tag-290 (BPTI/Kunitz inhibitor domain-containing protein) in Caenorhabditis elegans

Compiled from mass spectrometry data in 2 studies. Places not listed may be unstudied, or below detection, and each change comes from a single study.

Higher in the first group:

  whole L1 larvae of Caenorhabditis elegans lin-52(n771) mutants | UV-B (60 mJ/cm2, 6 h) vs mock treatment | 1.6× (n=5)
  whole adult C. elegans worms | day 5 vs day 1 of adulthood, wild type | 3.2× (n=4)
  whole adult C. elegans worms | day 15 vs day 1 of adulthood, wild type | 1.9× (n=4)